Mouse spleen metabolites after 8 Gy gamma irradiation versus no irradiation, saline-infused mice

Mice infused with saline were either left unirradiated or exposed to 8 Gy of caesium-137 gamma radiation, delivered as two fractions three hours apart. Spleens were collected four days later and analysed by LC-MS. Such doses ablate the bone marrow and kill most splenic lymphocytes.

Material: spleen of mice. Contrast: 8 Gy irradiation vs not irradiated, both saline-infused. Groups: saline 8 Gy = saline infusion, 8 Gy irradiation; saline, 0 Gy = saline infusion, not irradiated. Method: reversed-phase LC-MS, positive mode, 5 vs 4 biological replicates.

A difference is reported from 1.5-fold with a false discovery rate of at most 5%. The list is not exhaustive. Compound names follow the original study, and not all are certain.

Of 100 compounds tested, 12 were higher and 13 lower in “saline 8 Gy” than in “saline, 0 Gy”.

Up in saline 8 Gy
CAR 16:0;OH: 2.3-fold, q=0.05; gamma-Glutamylcysteine: 2.1-fold, q=0.002; CAR 12:0;OH: 2-fold, q=0.04; Kynurenine: 1.9-fold, q=0.05; CAR 14:0;OH: 1.8-fold, q=0.02; Pantetheine: 1.8-fold, q=0.02; Pantetheine 4'-phosphate: 1.8-fold, q=0.04; CAR 10:0;OH: 1.7-fold, q=0.02; Histidine: 1.7-fold, q=0.008; Creatine: 1.6-fold, q=0.02; gamma-Glutamylalanine: 1.6-fold, q=0.04; Serine: 1.6-fold, q=0.01.

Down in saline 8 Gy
Dimethylglycine: 6-fold, q=2e-06; Cytosine: 5.1-fold, q=2e-06; Cytidine: 3.2-fold, q=0.0002; CAR 4:0: 2.9-fold, q=0.001; Aspartic acid: 2.2-fold, q=0.0002; Glutamic acid: 2.2-fold, q=0.0002; Carnitine: 2.1-fold, q=0.0002; Acetylcholine: 2.1-fold, q=0.002; CAR 6:0: 2.1-fold, q=0.0007; 5'-Methylthioadenosine: 2-fold, q=0.002; Anthranilic acid: 1.9-fold, q=0.02; Phosphoserine: 1.8-fold, q=0.006; CAR 8:1: 1.5-fold, q=0.05.

Dimethylglycine, cytosine and cytidine are strongly decreased, as are short-chain acylcarnitines and free carnitine. Hydroxylated long-chain acylcarnitines, gamma-glutamylcysteine and pantetheine intermediates increase. The change in the spleen's cell composition after irradiation is a likely contributor.